# ABC1, Protein ABC transporter 1, mitochondrial in Arabidopsis thaliana [Q9SBB2]

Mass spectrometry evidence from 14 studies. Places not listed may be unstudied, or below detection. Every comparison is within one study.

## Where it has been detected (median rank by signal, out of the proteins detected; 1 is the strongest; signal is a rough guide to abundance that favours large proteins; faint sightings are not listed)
  cultured cells; #1000 of 3500 (1 study)
  cell suspension culture; #1400 of 4800 (1 study)
  root; #2700 of 6600 (3 studies, 1500 to 3100)
  shoot; #2800 of 5300 (2 studies, 2100 to 3500)
  seedling; #2900 of 4700 (3 studies, 2300 to 2900)
  seed; #4600 of 7800 (1 study)

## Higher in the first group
  seeds of Arabidopsis thaliana accession Cvi-0; imbibed (48 h) vs after-ripened seeds, monosomal fraction: 5.3-fold (n=3)
  seeds of Arabidopsis thaliana accession Cvi-0 vs seeds of Arabidopsis thaliana accession Col-0; Cvi-0 vs Col-0, imbibed seeds, polysomal fraction: 2.1-fold (n=3)
  whole Arabidopsis thaliana plants; var1-1 mutant vs wild type, under cold stress at 12 °C: quantified only in var1 cold (n=3)
  Arabidopsis thaliana cell suspension cultures; light-grown vs dark-grown: 1.8-fold (n=4)
  Arabidopsis thaliana plants; nitrogen starvation vs control with nitrogen, in atg5 knockout: 2.8-fold (n=4)
  Arabidopsis thaliana plants; nitrogen starvation vs control with nitrogen, in atg8 nine-gene mutant: 1.6-fold (n=4)

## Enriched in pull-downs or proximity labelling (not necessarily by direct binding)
  mitochondria from flower buds of Arabidopsis thaliana expressing the IMTACT construct; IMTACT affinity-purified vs crude mitochondrial fraction, flower buds: 6.9-fold (n=4)